Gallus gallus EXOSC10 (HRDC domain-containing protein) [E1C525]

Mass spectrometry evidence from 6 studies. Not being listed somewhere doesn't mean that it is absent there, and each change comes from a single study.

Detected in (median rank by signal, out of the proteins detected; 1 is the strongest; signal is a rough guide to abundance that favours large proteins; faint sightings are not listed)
• bursa of Fabricius (Gallus gallus with Reticuloendotheliosis virus) — rank 480 of 5600 (1 study)
• DT40 cells — rank 930 of 5100 (2 studies, 910 to 950)
• midbrain — rank 2200 of 5800 (1 study)
• chondrogenic micromass culture — rank 2400 of 5900 (1 study)

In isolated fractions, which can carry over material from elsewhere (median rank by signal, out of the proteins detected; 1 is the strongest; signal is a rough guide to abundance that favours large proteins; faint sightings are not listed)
• DT40 cells, chromatin — rank 560 of 4200 (1 study)

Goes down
• day 15 vs day 1 of chondrogenic culture, in chondrogenic micromass cultures from chicken embryonic limb bud chondroprogenitor cells: 1.7x (n=3)
• day 6 vs day 1 of chondrogenic culture, in chondrogenic micromass cultures from chicken embryonic limb bud chondroprogenitor cells: 1.6x (n=3)

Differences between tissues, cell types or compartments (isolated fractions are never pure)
• migrasomes (collagen) vs cell body, in Gallus gallus embryo cells: 1.6x lower (n=3)
• migrasomes (trypsin) vs cell body, in Gallus gallus embryo cells: 1.3x lower (n=2)